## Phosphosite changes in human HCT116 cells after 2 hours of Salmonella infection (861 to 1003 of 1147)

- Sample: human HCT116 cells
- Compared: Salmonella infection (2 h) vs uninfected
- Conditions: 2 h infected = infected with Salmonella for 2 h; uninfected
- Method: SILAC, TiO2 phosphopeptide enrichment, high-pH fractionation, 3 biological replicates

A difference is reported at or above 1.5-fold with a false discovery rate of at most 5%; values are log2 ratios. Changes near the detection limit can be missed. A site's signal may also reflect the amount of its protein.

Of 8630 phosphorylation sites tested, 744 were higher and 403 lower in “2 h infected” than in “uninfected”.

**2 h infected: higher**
{"gene": "SRC", "site": "Y419", "accession": "P12931", "name": "Proto-oncogene tyrosine-protein kinase Src", "log2 ratio": "+0.9", "consistent replicates": "3/3"}
{"gene": "MKI67", "site": "S3041", "accession": "P46013", "name": "Proliferation marker protein Ki-67", "log2 ratio": "+0.9", "consistent replicates": "2/2"}
{"gene": "SLF2", "site": "S653", "accession": "Q8IX21", "name": "SMC5-SMC6 complex localization factor protein 2", "log2 ratio": "+0.9", "consistent replicates": "2/2"}
{"gene": "ARHGAP29", "site": "S190", "accession": "Q52LW3", "name": "Rho GTPase-activating protein 29", "log2 ratio": "+0.9", "consistent replicates": "3/3"}
{"gene": "ARHGAP1", "site": "S51", "accession": "Q07960", "name": "Rho GTPase-activating protein 1", "log2 ratio": "+0.9", "consistent replicates": "3/3"}
{"gene": "STX12", "site": "S142", "accession": "Q86Y82", "name": "Syntaxin-12", "log2 ratio": "+0.9", "consistent replicates": "3/3"}
{"gene": "DOCK5", "site": "S1766", "accession": "Q9H7D0", "name": "Dedicator of cytokinesis protein 5", "log2 ratio": "+0.9", "consistent replicates": "3/3"}
{"gene": "PCM1", "site": "S93", "accession": "Q15154", "name": "Pericentriolar material 1 protein", "log2 ratio": "+0.9", "consistent replicates": "3/3"}
{"gene": "VPS26B", "site": "S304", "accession": "Q4G0F5", "name": "Vacuolar protein sorting-associated protein 26B", "log2 ratio": "+0.9", "consistent replicates": "3/3"}
{"gene": "RTKN", "site": "S30", "accession": "Q9BST9", "name": "Rhotekin", "log2 ratio": "+0.9", "consistent replicates": "2/2"}
{"gene": "LRCH4", "site": "S521", "accession": "O75427", "name": "Leucine-rich repeat and calponin homology domain-containing protein 4", "log2 ratio": "+0.9", "consistent replicates": "3/3"}
{"gene": "MYBBP1A", "site": "S775", "accession": "Q9BQG0", "name": "Myb-binding protein 1A", "log2 ratio": "+0.9", "consistent replicates": "3/3"}
{"gene": "RIPK2", "site": "S176", "accession": "O43353", "name": "Receptor-interacting serine/threonine-protein kinase 2", "log2 ratio": "+0.9", "consistent replicates": "3/3"}
{"gene": "RALBP1", "site": "S461", "accession": "Q15311", "name": "RalA-binding protein 1", "log2 ratio": "+0.9", "consistent replicates": "2/2"}
{"gene": "TRAFD1", "site": "S278", "accession": "O14545", "name": "TRAF-type zinc finger domain-containing protein 1", "log2 ratio": "+0.9", "consistent replicates": "2/2"}
{"gene": "PRP4K", "site": "S368", "accession": "Q13523", "name": "Serine/threonine-protein kinase PRP4 homolog", "log2 ratio": "+0.9", "consistent replicates": "3/3"}
{"gene": "CD2AP", "site": "S86", "accession": "Q9Y5K6", "name": "CD2-associated protein", "log2 ratio": "+0.9", "consistent replicates": "2/2"}
{"gene": "TJAP1", "site": "S214", "accession": "Q5JTD0", "name": "Tight junction-associated protein 1", "log2 ratio": "+0.9", "consistent replicates": "2/2"}
{"gene": "TRAPPC12", "site": "S184", "accession": "Q8WVT3", "name": "Trafficking protein particle complex subunit 12", "log2 ratio": "+0.9", "consistent replicates": "3/3"}
{"gene": "PHLDB2", "site": "T1110", "accession": "Q86SQ0", "name": "Pleckstrin homology-like domain family B member 2", "log2 ratio": "+0.9", "consistent replicates": "2/2"}
{"gene": "GIT1", "site": "S362", "accession": "Q9Y2X7", "name": "ARF GTPase-activating protein GIT1", "log2 ratio": "+0.9", "consistent replicates": "3/3"}
{"gene": "PARN", "site": "S557", "accession": "O95453", "name": "Poly(A)-specific ribonuclease PARN", "log2 ratio": "+0.9", "consistent replicates": "3/3"}
{"gene": "KLF2", "site": "S248", "accession": "Q9Y5W3", "name": "Krueppel-like factor 2", "log2 ratio": "+0.9", "consistent replicates": "2/2"}
{"gene": "PABIR1", "site": "S62", "accession": "Q96E09", "name": "PPP2R1A-PPP2R2A-interacting phosphatase regulator 1", "log2 ratio": "+0.9", "consistent replicates": "3/3"}
{"gene": "NHERF1", "site": "S269", "accession": "O14745", "name": "Na(+)/H(+) exchange regulatory cofactor NHE-RF1", "log2 ratio": "+0.9", "consistent replicates": "3/3"}
{"gene": "DENND5A", "site": "S193", "accession": "Q6IQ26", "name": "DENN domain-containing protein 5A", "log2 ratio": "+0.9", "consistent replicates": "2/2"}
{"gene": "OSBP", "site": "T332", "accession": "P22059", "name": "Oxysterol-binding protein 1", "log2 ratio": "+0.9", "consistent replicates": "3/3"}
{"gene": "OXSR1", "site": "S325", "accession": "O95747", "name": "Serine/threonine-protein kinase OSR1", "log2 ratio": "+0.9", "consistent replicates": "3/3"}
{"gene": "SP100", "site": "S231", "accession": "P23497", "name": "Nuclear autoantigen Sp-100", "log2 ratio": "+0.8", "consistent replicates": "2/2"}
{"gene": "KLC1", "site": "S162", "accession": "Q07866", "name": "Kinesin light chain 1", "log2 ratio": "+0.8", "consistent replicates": "2/2"}
{"gene": "SH3KBP1", "site": "S503", "accession": "Q96B97", "name": "SH3 domain-containing kinase-binding protein 1", "log2 ratio": "+0.8", "consistent replicates": "2/2"}
{"gene": "ACIN1", "site": "S365", "accession": "Q9UKV3", "name": "Apoptotic chromatin condensation inducer in the nucleus", "log2 ratio": "+0.8", "consistent replicates": "3/3"}
{"gene": "ARFGEF2", "site": "S1511", "accession": "Q9Y6D5", "name": "Brefeldin A-inhibited guanine nucleotide-exchange protein 2", "log2 ratio": "+0.8", "consistent replicates": "3/3"}
{"gene": "ARID1A", "site": "S1184", "accession": "O14497", "name": "AT-rich interactive domain-containing protein 1A", "log2 ratio": "+0.8", "consistent replicates": "3/3"}
{"gene": "SCRIB", "site": "S35", "accession": "Q14160", "name": "Protein scribble homolog", "log2 ratio": "+0.8", "consistent replicates": "2/2"}
{"gene": "CD2AP", "site": "S458", "accession": "Q9Y5K6", "name": "CD2-associated protein", "log2 ratio": "+0.8", "consistent replicates": "3/3"}
{"gene": "SIN3B", "site": "S1003", "accession": "O75182", "name": "Paired amphipathic helix protein Sin3b", "log2 ratio": "+0.8", "consistent replicates": "2/2"}
{"gene": "MYO9B", "site": "S1323", "accession": "Q13459", "name": "Unconventional myosin-IXb", "log2 ratio": "+0.8", "consistent replicates": "3/3"}
{"gene": "NUP153", "site": "S217", "accession": "P49790", "name": "Nuclear pore complex protein Nup153", "log2 ratio": "+0.8", "consistent replicates": "2/2"}
{"gene": "AHNAK", "site": "T3716", "accession": "Q09666", "name": "Neuroblast differentiation-associated protein AHNAK", "log2 ratio": "+0.8", "consistent replicates": "3/3"}
{"gene": "IRS1", "site": "S527", "accession": "P35568", "name": "Insulin receptor substrate 1", "log2 ratio": "+0.8", "consistent replicates": "3/3"}
{"gene": "PPP1R12A", "site": "S422", "accession": "O14974", "name": "Protein phosphatase 1 regulatory subunit 12A", "log2 ratio": "+0.8", "consistent replicates": "3/3"}
{"gene": "MTX3", "site": "S249", "accession": "Q5HYI7", "name": "Metaxin-3", "log2 ratio": "+0.8", "consistent replicates": "2/2"}
{"gene": "ATXN2L", "site": "S559", "accession": "Q8WWM7", "name": "Ataxin-2-like protein", "log2 ratio": "+0.8", "consistent replicates": "2/2"}
{"gene": "PXN", "site": "S258", "accession": "P49023", "name": "Paxillin", "log2 ratio": "+0.8", "consistent replicates": "3/3"}
{"gene": "ABL1", "site": "S917", "accession": "P00519", "name": "Tyrosine-protein kinase ABL1", "log2 ratio": "+0.8", "consistent replicates": "2/2"}
{"gene": "MACF1", "site": "S802", "accession": "A0A0A6YYJ5", "name": "Uncharacterized protein KIAA0754", "log2 ratio": "+0.8", "consistent replicates": "2/2"}
{"gene": "AKAP12", "site": "S1674", "accession": "Q02952", "name": "A-kinase anchor protein 12", "log2 ratio": "+0.8", "consistent replicates": "3/3"}
{"gene": "HAUS6", "site": "S805", "accession": "Q7Z4H7", "name": "HAUS augmin-like complex subunit 6", "log2 ratio": "+0.8", "consistent replicates": "3/3"}
{"gene": "LARP7", "site": "S299", "accession": "Q4G0J3", "name": "La-related protein 7", "log2 ratio": "+0.8", "consistent replicates": "2/2"}
{"gene": "AHNAK", "site": "S3426", "accession": "Q09666", "name": "Neuroblast differentiation-associated protein AHNAK", "log2 ratio": "+0.8", "consistent replicates": "2/2"}
{"gene": "MKI67", "site": "S3253", "accession": "P46013", "name": "Proliferation marker protein Ki-67", "log2 ratio": "+0.8", "consistent replicates": "3/3"}
{"gene": "RBM15", "site": "S253", "accession": "Q96T37", "name": "Putative RNA-binding protein 15", "log2 ratio": "+0.8", "consistent replicates": "2/2"}
{"gene": "CDK7", "site": "S161", "accession": "P50613", "name": "Cyclin-dependent kinase 7", "log2 ratio": "+0.8", "consistent replicates": "2/2"}
{"gene": "RBM12B", "site": "S501", "accession": "Q8IXT5", "name": "RNA-binding protein 12B", "log2 ratio": "+0.8", "consistent replicates": "3/3"}
{"gene": "SNAPIN", "site": "T14", "accession": "O95295", "name": "SNARE-associated protein Snapin", "log2 ratio": "+0.8", "consistent replicates": "3/3"}
{"gene": "RPS6KB1", "site": "S447", "accession": "P23443", "name": "Ribosomal protein S6 kinase beta-1", "log2 ratio": "+0.8", "consistent replicates": "3/3"}
{"gene": "ACIN1", "site": "S825", "accession": "Q9UKV3", "name": "Apoptotic chromatin condensation inducer in the nucleus", "log2 ratio": "+0.8", "consistent replicates": "3/3"}
{"gene": "AGAP2", "site": "S808", "accession": "Q99490", "name": "Arf-GAP with GTPase, ANK repeat and PH domain-containing protein 2", "log2 ratio": "+0.8", "consistent replicates": "3/3"}
{"gene": "AHNAK", "site": "S5782", "accession": "Q09666", "name": "Neuroblast differentiation-associated protein AHNAK", "log2 ratio": "+0.8", "consistent replicates": "3/3"}
{"gene": "AHNAK", "site": "S5099", "accession": "Q09666", "name": "Neuroblast differentiation-associated protein AHNAK", "log2 ratio": "+0.8", "consistent replicates": "2/2"}
{"gene": "JDP2", "site": "T148", "accession": "Q8WYK2", "name": "Jun dimerization protein 2", "log2 ratio": "+0.8", "consistent replicates": "3/3"}
{"gene": "GPCPD1", "site": "S175", "accession": "Q9NPB8", "name": "Glycerophosphocholine phosphodiesterase GPCPD1", "log2 ratio": "+0.8", "consistent replicates": "3/3"}
{"gene": "NUDC", "site": "S277", "accession": "Q9Y266", "name": "Nuclear migration protein nudC", "log2 ratio": "+0.8", "consistent replicates": "2/2"}
{"gene": "PLEKHM1", "site": "S432", "accession": "Q9Y4G2", "name": "Pleckstrin homology domain-containing family M member 1", "log2 ratio": "+0.8", "consistent replicates": "3/3"}
{"gene": "ZC3H11A", "site": "S758", "accession": "O75152", "name": "Zinc finger CCCH domain-containing protein 11A", "log2 ratio": "+0.8", "consistent replicates": "3/3"}
{"gene": "EML1", "site": "S113", "accession": "O00423", "name": "Echinoderm microtubule-associated protein-like 1", "log2 ratio": "+0.8", "consistent replicates": "3/3"}
{"gene": "PNN", "site": "S66", "accession": "Q9H307", "name": "Pinin", "log2 ratio": "+0.8", "consistent replicates": "3/3"}
{"gene": "CAMSAP2", "site": "S522", "accession": "Q08AD1", "name": "Calmodulin-regulated spectrin-associated protein 2", "log2 ratio": "+0.8", "consistent replicates": "2/2"}
{"gene": "ZFP36L1", "site": "S54", "accession": "Q07352", "name": "mRNA decay activator protein ZFP36L1", "log2 ratio": "+0.8", "consistent replicates": "3/3"}
{"gene": "TAB2", "site": "S450", "accession": "Q9NYJ8", "name": "TGF-beta-activated kinase 1 and MAP3K7-binding protein 2", "log2 ratio": "+0.8", "consistent replicates": "3/3"}
{"gene": "MIA2", "site": "S747", "accession": "Q96PC5", "name": "Melanoma inhibitory activity protein 2", "log2 ratio": "+0.8", "consistent replicates": "2/2"}
{"gene": "TBC1D5", "site": "S522", "accession": "Q92609", "name": "TBC1 domain family member 5", "log2 ratio": "+0.8", "consistent replicates": "3/3"}
{"gene": "ESF1", "site": "T693", "accession": "Q9H501", "name": "ESF1 homolog", "log2 ratio": "+0.8", "consistent replicates": "3/3"}
{"gene": "PRKRA", "site": "S18", "accession": "O75569", "name": "Interferon-inducible double-stranded RNA-dependent protein kinase activator A", "log2 ratio": "+0.8", "consistent replicates": "3/3"}
{"gene": "SRSF3", "site": "S5", "accession": "P84103", "name": "Serine/arginine-rich splicing factor 3", "log2 ratio": "+0.8", "consistent replicates": "2/2"}
{"gene": "RPS6KB1", "site": "T444", "accession": "P23443", "name": "Ribosomal protein S6 kinase beta-1", "log2 ratio": "+0.8", "consistent replicates": "3/3"}
{"gene": "EPB41", "site": "S709", "accession": "P11171", "name": "Protein 4.1", "log2 ratio": "+0.8", "consistent replicates": "3/3"}
{"gene": "TNRC18", "site": "S2771", "accession": "O15417", "name": "Trinucleotide repeat-containing gene 18 protein", "log2 ratio": "+0.8", "consistent replicates": "2/2"}
{"gene": "ARK2N", "site": "S66", "accession": "Q96B23", "name": "Protein ARK2N", "log2 ratio": "+0.8", "consistent replicates": "3/3"}
{"gene": "SCRIB", "site": "S1276", "accession": "Q14160", "name": "Protein scribble homolog", "log2 ratio": "+0.8", "consistent replicates": "2/2"}
{"gene": "TBC1D5", "site": "S570", "accession": "Q92609", "name": "TBC1 domain family member 5", "log2 ratio": "+0.8", "consistent replicates": "3/3"}
{"gene": "LMNA", "site": "S404", "accession": "P02545", "name": "Prelamin-A/C", "log2 ratio": "+0.8", "consistent replicates": "3/3"}
{"gene": "TFG", "site": "S197", "accession": "Q92734", "name": "Protein TFG", "log2 ratio": "+0.8", "consistent replicates": "3/3"}
{"gene": "LEO1", "site": "S277", "accession": "Q8WVC0", "name": "RNA polymerase-associated protein LEO1", "log2 ratio": "+0.8", "consistent replicates": "2/2"}
{"gene": "SETD2", "site": "S754", "accession": "Q9BYW2", "name": "Histone-lysine N-methyltransferase SETD2", "log2 ratio": "+0.8", "consistent replicates": "3/3"}
{"gene": "NDRG3", "site": "S335", "accession": "Q9UGV2", "name": "Protein NDRG3", "log2 ratio": "+0.8", "consistent replicates": "3/3"}
{"gene": "CPSF4", "site": "S202", "accession": "O95639", "name": "Cleavage and polyadenylation specificity factor subunit 4", "log2 ratio": "+0.8", "consistent replicates": "2/2"}
{"gene": "WDR7", "site": "S1154", "accession": "Q9Y4E6", "name": "WD repeat-containing protein 7", "log2 ratio": "+0.8", "consistent replicates": "2/2"}
{"gene": "EEPD1", "site": "S25", "accession": "Q7L9B9", "name": "Endonuclease/exonuclease/phosphatase family domain-containing protein 1", "log2 ratio": "+0.8", "consistent replicates": "2/2"}
{"gene": "EEPD1", "site": "S31", "accession": "Q7L9B9", "name": "Endonuclease/exonuclease/phosphatase family domain-containing protein 1", "log2 ratio": "+0.8", "consistent replicates": "2/2"}
{"gene": "FNBP1L", "site": "S488", "accession": "Q5T0N5", "name": "Formin-binding protein 1-like", "log2 ratio": "+0.8", "consistent replicates": "2/2"}
{"gene": "MTOR", "site": "S1261", "accession": "P42345", "name": "Serine/threonine-protein kinase mTOR", "log2 ratio": "+0.8", "consistent replicates": "3/3"}
{"gene": "MYO9B", "site": "S1354", "accession": "Q13459", "name": "Unconventional myosin-IXb", "log2 ratio": "+0.8", "consistent replicates": "2/2"}
{"gene": "CAST", "site": "S366", "accession": "P20810", "name": "Calpastatin", "log2 ratio": "+0.8", "consistent replicates": "3/3"}
{"gene": "ARK2N", "site": "S69", "accession": "Q96B23", "name": "Protein ARK2N", "log2 ratio": "+0.8", "consistent replicates": "3/3"}
{"gene": "EI24", "site": "S320", "accession": "O14681", "name": "Etoposide-induced protein 2.4 homolog", "log2 ratio": "+0.8", "consistent replicates": "3/3"}
{"gene": "NELFE", "site": "S115", "accession": "P18615", "name": "Negative elongation factor E", "log2 ratio": "+0.8", "consistent replicates": "3/3"}
{"gene": "SRGAP2", "site": "S1013", "accession": "O75044", "name": "SLIT-ROBO Rho GTPase-activating protein 2", "log2 ratio": "+0.8", "consistent replicates": "2/2"}
{"gene": "NHSL1", "site": "T862", "accession": "Q5SYE7", "name": "NHS-like protein 1", "log2 ratio": "+0.8", "consistent replicates": "2/2"}
{"gene": "MEPCE", "site": "S152", "accession": "Q7L2J0", "name": "7SK snRNA methylphosphate capping enzyme", "log2 ratio": "+0.8", "consistent replicates": "3/3"}
{"gene": "EIF2S2", "site": "S67", "accession": "P20042", "name": "Eukaryotic translation initiation factor 2 subunit 2", "log2 ratio": "+0.8", "consistent replicates": "2/2"}
{"gene": "SYNJ1", "site": "S1565", "accession": "O43426", "name": "Synaptojanin-1", "log2 ratio": "+0.8", "consistent replicates": "3/3"}
{"gene": "PLCH1", "site": "S970", "accession": "Q4KWH8", "name": "1-phosphatidylinositol 4,5-bisphosphate phosphodiesterase eta-1", "log2 ratio": "+0.8", "consistent replicates": "3/3"}
{"gene": "ATP5F1A", "site": "S76", "accession": "P25705", "name": "ATP synthase F(1) complex subunit alpha, mitochondrial", "log2 ratio": "+0.8", "consistent replicates": "2/2"}
{"gene": "SPAG9", "site": "S203", "accession": "O60271", "name": "C-Jun-amino-terminal kinase-interacting protein 4", "log2 ratio": "+0.8", "consistent replicates": "3/3"}
{"gene": "RNF20", "site": "S524", "accession": "Q5VTR2", "name": "E3 ubiquitin-protein ligase BRE1A", "log2 ratio": "+0.8", "consistent replicates": "3/3"}
{"gene": "SRRM2", "site": "S1257", "accession": "Q9UQ35", "name": "Serine/arginine repetitive matrix protein 2", "log2 ratio": "+0.8", "consistent replicates": "2/2"}
{"gene": "IRS1", "site": "S1100", "accession": "P35568", "name": "Insulin receptor substrate 1", "log2 ratio": "+0.8", "consistent replicates": "3/3"}
{"gene": "SRRM2", "site": "S2272", "accession": "Q9UQ35", "name": "Serine/arginine repetitive matrix protein 2", "log2 ratio": "+0.8", "consistent replicates": "3/3"}
{"gene": "NPM3", "site": "S16", "accession": "O75607", "name": "Nucleoplasmin-3", "log2 ratio": "+0.8", "consistent replicates": "2/2"}
{"gene": "SMARCD2", "site": "T217", "accession": "Q92925", "name": "SWI/SNF-related matrix-associated actin-dependent regulator of chromatin subfamily D member 2", "log2 ratio": "+0.8", "consistent replicates": "3/3"}
{"gene": "EXPH5", "site": "S1162", "accession": "Q8NEV8", "name": "Exophilin-5", "log2 ratio": "+0.8", "consistent replicates": "2/2"}
{"gene": "ADGRG1", "site": "S690", "accession": "Q9Y653", "name": "Adhesion G-protein coupled receptor G1", "log2 ratio": "+0.8", "consistent replicates": "2/2"}
{"gene": "USP8", "site": "S392", "accession": "P40818", "name": "Ubiquitin carboxyl-terminal hydrolase 8", "log2 ratio": "+0.8", "consistent replicates": "3/3"}
{"gene": "ERBIN", "site": "S1133", "accession": "Q96RT1", "name": "Erbin", "log2 ratio": "+0.8", "consistent replicates": "2/2"}
{"gene": "TWF1", "site": "S143", "accession": "Q12792", "name": "Twinfilin-1", "log2 ratio": "+0.8", "consistent replicates": "3/3"}
{"gene": "ATG9A", "site": "S761", "accession": "Q7Z3C6", "name": "Autophagy-related protein 9A", "log2 ratio": "+0.8", "consistent replicates": "2/2"}
{"gene": "CAMSAP2", "site": "S464", "accession": "Q08AD1", "name": "Calmodulin-regulated spectrin-associated protein 2", "log2 ratio": "+0.8", "consistent replicates": "3/3"}
{"gene": "AKAP12", "site": "S248", "accession": "Q02952", "name": "A-kinase anchor protein 12", "log2 ratio": "+0.8", "consistent replicates": "3/3"}
{"gene": "HSPB1", "site": "S82", "accession": "P04792", "name": "Heat shock protein beta-1", "log2 ratio": "+0.8", "consistent replicates": "3/3"}
{"gene": "LRRFIP2", "site": "S18", "accession": "Q9Y608", "name": "Leucine-rich repeat flightless-interacting protein 2", "log2 ratio": "+0.8", "consistent replicates": "2/2"}
{"gene": "GTF3C2", "site": "S597", "accession": "Q8WUA4", "name": "General transcription factor 3C polypeptide 2", "log2 ratio": "+0.8", "consistent replicates": "3/3"}
{"gene": "PHC2", "site": "S704", "accession": "Q8IXK0", "name": "Polyhomeotic-like protein 2", "log2 ratio": "+0.8", "consistent replicates": "2/2"}
{"gene": "LMNA", "site": "S406", "accession": "P02545", "name": "Prelamin-A/C", "log2 ratio": "+0.8", "consistent replicates": "2/2"}
{"gene": "NUP133", "site": "S41", "accession": "Q8WUM0", "name": "Nuclear pore complex protein Nup133", "log2 ratio": "+0.8", "consistent replicates": "2/2"}
{"gene": "TBC1D5", "site": "S572", "accession": "Q92609", "name": "TBC1 domain family member 5", "log2 ratio": "+0.8", "consistent replicates": "3/3"}
{"gene": "PDXDC1", "site": "T691", "accession": "Q6P996", "name": "Pyridoxal-dependent decarboxylase domain-containing protein 1", "log2 ratio": "+0.8", "consistent replicates": "3/3"}
{"gene": "OSBP", "site": "S386", "accession": "P22059", "name": "Oxysterol-binding protein 1", "log2 ratio": "+0.7", "consistent replicates": "3/3"}
{"gene": "MCM3AP", "site": "S527", "accession": "O60318", "name": "Germinal-center associated nuclear protein", "log2 ratio": "+0.7", "consistent replicates": "3/3"}
{"gene": "SETX", "site": "S642", "accession": "Q7Z333", "name": "Probable helicase senataxin", "log2 ratio": "+0.7", "consistent replicates": "3/3"}
{"gene": "RALGPS2", "site": "S296", "accession": "Q86X27", "name": "Ras-specific guanine nucleotide-releasing factor RalGPS2", "log2 ratio": "+0.7", "consistent replicates": "2/2"}
{"gene": "PSMD1", "site": "T273", "accession": "Q99460", "name": "26S proteasome non-ATPase regulatory subunit 1", "log2 ratio": "+0.7", "consistent replicates": "3/3"}
{"gene": "PRKCDBP", "site": "S62", "accession": "E9PIE3", "name": "Protein kinase C delta-binding protein", "log2 ratio": "+0.7", "consistent replicates": "3/3"}
{"gene": "PRKAB2", "site": "S108", "accession": "O43741", "name": "5'-AMP-activated protein kinase subunit beta-2", "log2 ratio": "+0.7", "consistent replicates": "3/3"}
{"gene": "PDLIM2", "site": "S124", "accession": "Q96JY6", "name": "PDZ and LIM domain protein 2", "log2 ratio": "+0.7", "consistent replicates": "2/2"}
{"gene": "RIPK2", "site": "S531", "accession": "O43353", "name": "Receptor-interacting serine/threonine-protein kinase 2", "log2 ratio": "+0.7", "consistent replicates": "3/3"}
{"gene": "ZC3H13", "site": "S1014 and/or S1017", "accession": "Q5T200", "name": "Zinc finger CCCH domain-containing protein 13", "log2 ratio": "+0.7", "consistent replicates": "2/2"}
{"gene": "SRGAP1", "site": "S835", "accession": "Q7Z6B7", "name": "SLIT-ROBO Rho GTPase-activating protein 1", "log2 ratio": "+0.7", "consistent replicates": "3/3"}
{"gene": "KAT7", "site": "S53", "accession": "O95251", "name": "Histone acetyltransferase KAT7", "log2 ratio": "+0.7", "consistent replicates": "3/3"}
{"gene": "MPHOSPH8", "site": "S136", "accession": "Q99549", "name": "M-phase phosphoprotein 8", "log2 ratio": "+0.7", "consistent replicates": "2/2"}
{"gene": "MPHOSPH8", "site": "S138", "accession": "Q99549", "name": "M-phase phosphoprotein 8", "log2 ratio": "+0.7", "consistent replicates": "2/2"}
{"gene": "AHNAK", "site": "S93", "accession": "Q09666", "name": "Neuroblast differentiation-associated protein AHNAK", "log2 ratio": "+0.7", "consistent replicates": "2/2"}